# Leucine-rich repeat-containing protein 57 (Lrrc57), Rattus norvegicus

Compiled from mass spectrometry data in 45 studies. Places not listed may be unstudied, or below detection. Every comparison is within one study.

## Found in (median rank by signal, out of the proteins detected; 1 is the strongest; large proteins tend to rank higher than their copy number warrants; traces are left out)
- frontal cortex: no. 970 of 5800 (2 studies, 960 to 990)
- cerebellar white matter: no. 950 of 4900 (1 study)
- cerebellum molecular layer: no. 1000 of 5100 (1 study)
- medial prefrontal cortex: no. 1100 of 4500 (1 study)
- lateral septum: no. 1100 of 3800 (1 study)
- lung: no. 1400 of 5100 (3 studies, 1400 to 2400)
- trigeminal ganglion: no. 1700 of 4800 (1 study)
- medial amygdala: no. 1600 of 4500 (1 study)
- spinal cord: no. 1800 of 5500 (4 studies, 990 to 2600)
- hippocampus: no. 1700 of 4600 (6 studies, 1200 to 2100)
- PC12 cells: no. 1100 of 1900 (1 study)
- brain: no. 1500 of 2800 (5 studies, 1100 to 2300)
- neocortex: no. 1600 of 3300 (1 study)
- cerebral cortex: no. 1700 of 3900 (1 study)
- cultured neuronal cells: no. 2400 of 6300 (1 study)
- neurointermediate lobe of pituitary: no. 2600 of 7400 (2 studies, 2000 to 3200)
- nucleus accumbens: no. 2400 of 5900 (2 studies, 2000 to 2800)
- bone marrow mesenchymal stromal cells: no. 2700 of 7300 (1 study)
- kidney tubules: no. 2500 of 5900 (1 study)
- glomerulus: no. 2500 of 6200 (1 study)
- heart: no. 2500 of 5500 (2 studies, 2300 to 2700)
- NR8383 cells: no. 2900 of 6000 (1 study)
- heart left ventricle: no. 2200 of 3300 (2 studies, 2100 to 2300)
- testis: no. 2100 of 3000 (4 studies, 1700 to 3400)
- left ventricle: no. 2900 of 5400 (1 study)
- left atrium: no. 3000 of 5600 (1 study)
- kidney: no. 3600 of 7300 (3 studies, 3500 to 4200)
- INS-1E cells: no. 4200 of 10000 (1 study)
- right atrium: no. 3200 of 5700 (1 study)
- right ventricle: no. 3100 of 5300 (1 study)
- liver: no. 2900 of 4300 (4 studies, 93 to 3500)
- heart primordium: no. 3900 of 7200 (1 study)
- primitive heart tube: no. 3900 of 7100 (1 study)
- cardiomyocytes: no. 3700 of 5500 (1 study)

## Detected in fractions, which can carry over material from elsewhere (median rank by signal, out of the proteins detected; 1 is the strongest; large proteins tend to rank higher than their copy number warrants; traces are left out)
- frontal cortex, synaptosomes: no. 650 of 6700 (1 study)

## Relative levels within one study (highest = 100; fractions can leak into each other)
- brain 100, lung 40, testis 23, spleen 21, down to liver 13

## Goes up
- 7-day myotubes vs undifferentiated myoblasts — membrane-enriched fraction of rat L6 myoblast cell line differentiated into myotubes — 1.4-fold (n=3)

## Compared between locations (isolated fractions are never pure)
- membrane fraction vs total lysate — Rattus norvegicus INS-1E cells — 5.1-fold lower (n=3)
- nucleus vs total lysate — Rattus norvegicus INS-1E cells — 4.2-fold lower (n=3)
- liver vs brain — Rattus norvegicus — 8.2-fold lower (n=8, technical repeats)
- lung vs kidney — Rattus norvegicus — 1.7-fold higher (n=4)